# Sus scrofa A0A8D0NX06 RuvB-like helicase

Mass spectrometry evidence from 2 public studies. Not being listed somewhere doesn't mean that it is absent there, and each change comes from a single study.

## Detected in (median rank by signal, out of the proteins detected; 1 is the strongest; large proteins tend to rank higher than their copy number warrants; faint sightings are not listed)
* small intestine submucosa | #350 of 1300 (1 study)
* heart | #850 of 1400 (1 study)
* vocal fold | #960 of 1600 (1 study)